HADH, Uncharacterized protein in Cavia porcellus

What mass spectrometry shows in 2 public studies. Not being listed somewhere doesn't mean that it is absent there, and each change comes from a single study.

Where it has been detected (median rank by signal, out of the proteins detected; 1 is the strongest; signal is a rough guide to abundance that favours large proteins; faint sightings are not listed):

cochlea  no. 260 of 1300 (1 study)
sclera  no. 760 of 6100 (1 study)
choroid  no. 830 of 6700 (1 study)
retina  no. 1300 of 6600 (1 study)